Daphnia magna APZ42_014871 (Mitochondrial 2-oxoglutarate/malate carrier protein)

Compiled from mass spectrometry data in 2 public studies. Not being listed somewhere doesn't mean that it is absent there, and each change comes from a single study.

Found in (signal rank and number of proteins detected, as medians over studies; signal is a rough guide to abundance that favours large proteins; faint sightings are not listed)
whole body: no. 1100 of 4400 (1 study)
gut: no. 1600 of 5000 (1 study)
whole organism: no. 1300 of 2300 (1 study)